## Glutamine synthetase, chloroplastic (GLN2) in Oryza sativa

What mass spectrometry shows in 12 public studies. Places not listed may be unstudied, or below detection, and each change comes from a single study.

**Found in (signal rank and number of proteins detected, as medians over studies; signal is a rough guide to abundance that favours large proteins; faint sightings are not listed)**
* leaf — rank 20 of 4500 (8 studies, middle half 18 to 100)
* seedling — rank 36 of 4200 (1 study)
* leaf (Oryza sativa with Schizotetranychus oryzae) — rank 20 of 510 (1 study)
* leaf (Oryza sativa with Magnaporthe oryzae) — rank 70 of 2300 (1 study)
* shoot (Oryza sativa with Rhizoctonia solani) — rank 140 of 4300 (1 study)
* shoot — rank 150 of 4300 (1 study)
* anther — rank 880 of 1700 (1 study)

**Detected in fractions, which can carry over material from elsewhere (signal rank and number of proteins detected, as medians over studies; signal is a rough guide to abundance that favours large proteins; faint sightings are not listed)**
* chloroplasts, membranes — rank 63 of 440 (1 study)
* shoot, extracellular vesicles — rank 740 of 3900 (1 study)

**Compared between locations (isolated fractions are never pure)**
* Oryza sativa | seed vs leaf | 43x lower (n=3)